== Homo sapiens ALPK1, Alpha-protein kinase 1 ==

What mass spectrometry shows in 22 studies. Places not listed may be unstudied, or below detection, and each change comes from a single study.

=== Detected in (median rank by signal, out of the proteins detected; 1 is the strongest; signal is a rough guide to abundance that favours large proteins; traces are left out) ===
* skull; rank 2000 of 5100 (1 study)
* colon organoids; rank 3400 of 7500 (1 study)
* CD34+ hematopoietic stem/progenitor cells; rank 4800 of 7000 (1 study)

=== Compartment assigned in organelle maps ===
* nucleus (UniProt gives cytoplasm and cytosol); U2OS cells

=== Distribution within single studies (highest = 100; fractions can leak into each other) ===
* HCC1569 cells 100, HCC70 cells 81, HCC1937 cells 72, SK-BR-3 cells 71, down to BT-549 cells 46
* T47D cells 100, MCF7 cells 77, MDA-MB-157 cells 72, HCC1143 cells 69, down to CAL-51 cells 49
* CCRF-SB cells 100, MN-60 cells 94, RPMI-8402 cells 89, COG-LL-356h cells 84, down to KARPAS-45 cells 25

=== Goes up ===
* gefitinib (48 h) vs untreated, both with control siRNA, in human A431 epidermoid carcinoma cells: 1.4× (n=3)
* gefitinib (48 h) vs untreated, both with BCL6 siRNA, in human A431 epidermoid carcinoma cells: 1.5× (n=3)
* IFN-beta deltaS13 10x vs mock, in human A549 lung epithelial cells carrying an ISG15-promoter Renilla reporter (AIR cells): 1.6× (n=3)
* EBV infection (7 days) vs uninfected, in primary B cells isolated from human peripheral blood and cultured: 2× (n=3)
* EBV infection (14 days) vs uninfected, in primary B cells isolated from human peripheral blood and cultured: 2× (n=3)
* interferon gamma vs untreated, in cultured human umbilical vein endothelial cells: 9.2× (n=3)
* day 17 of differentiation vs day 0, in human induced pluripotent stem cells differentiated into keratinocytes in culture: quantified only in Day 17 (n=5)
* apical-out suspension culture vs Matrigel culture, both in differentiation medium for 6 days, in human jejunal enteroids derived from adult stem cells: 38× (n=4)
* interferon gamma vs untreated, in cultured human kidney endothelial cells: 3.5× (n=3)
* IFN-γ (24 h) vs no IFN-γ, both with negative control siRNA, in human NCI-H1944 lung adenocarcinoma cells: 1.6× (n=3)
* IFN-γ (24 h) vs no IFN-γ, both with PTP4A1 siRNA, in human NCI-H1944 lung adenocarcinoma cells: 1.7× (n=3)
* IFN-γ (48 h) vs no IFN-γ, both with PTP4A1 siRNA, in human NCI-H1944 lung adenocarcinoma cells: 1.4× (n=3)
* ZNF217 knockout vs wild type, in human RC-K8 lymphoma cell clones: 1.5× (n=4)
* differentiation for 10 days vs undifferentiated, wild type, in human SH-SY5Y neuroblastoma cells: 1.6× (n=3)

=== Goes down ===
* gefitinib-resistant HCC827/GR vs parental HCC827, in human HCC827 lung adenocarcinoma cells: quantified only in HCC827 parental (n=3)
* erdafitinib-resistant vs parental, in human JMSU1 bladder cancer cells: 1.9× (n=3)
* compound T (48 h) vs DMSO, in human LNCaP cells: 4.1× (n=3)
* doxycycline-induced CDS2 knockout vs DMSO vehicle, in human OMM2.5 uveal melanoma cells expressing Cas9 with a doxycycline-inducible CDS2 sgRNA: 1.6× (n=3)
* CTCF degradation by IAA (24 h) vs untreated, in human SEM B-cell acute lymphoblastic leukemia cells carrying an auxin-inducible degron on CTCF: 1.3× (n=3)

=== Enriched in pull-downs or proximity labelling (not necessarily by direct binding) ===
* wild-type ZFP36L1-APEX2 pull-down vs GFP-APEX2 control, in streptavidin pull-downs of APEX2-labelled proteins from human HEK293T cells expressing APEX2 fusion constructs: 3.1× (n=3)

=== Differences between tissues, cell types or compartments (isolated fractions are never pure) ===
* skull vs vertebra, in Homo sapiens: 3.8× higher (n=15)

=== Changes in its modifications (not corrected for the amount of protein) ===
* S721 phosphorylation (Q96QP1): 10% serum (10 min) vs untreated, in human ML-1 cells: 2.7× higher (n=4)